**COPG1 – Coatomer subunit gamma, Gallus gallus**

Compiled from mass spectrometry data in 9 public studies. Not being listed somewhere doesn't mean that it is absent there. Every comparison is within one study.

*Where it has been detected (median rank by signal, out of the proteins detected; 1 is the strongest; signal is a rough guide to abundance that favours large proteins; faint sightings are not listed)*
embryonic fibroblasts: rank 160 of 2300 (1 study)
DT40 cells: rank 360 of 5100 (2 studies, 200 to 520)
bursa of Fabricius (Gallus gallus with Reticuloendotheliosis virus): rank 690 of 5600 (1 study)
chondrogenic micromass culture: rank 740 of 5900 (1 study)
midbrain: rank 890 of 5800 (1 study)
liver: rank 680 of 3300 (2 studies, 630 to 730)
brain: rank 950 of 6300 (1 study)
skeletal muscle: rank 460 of 1000 (1 study)

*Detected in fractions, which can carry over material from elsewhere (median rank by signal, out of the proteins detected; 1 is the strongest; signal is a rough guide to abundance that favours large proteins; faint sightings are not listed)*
DT40 cells, chromatin: rank 1200 of 4200 (1 study)

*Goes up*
day 15 vs day 1 of chondrogenic culture — chondrogenic micromass cultures from chicken embryonic limb bud chondroprogenitor cells — 1.8× (n=3)
day 6 vs day 1 of chondrogenic culture — chondrogenic micromass cultures from chicken embryonic limb bud chondroprogenitor cells — 1.9× (n=3)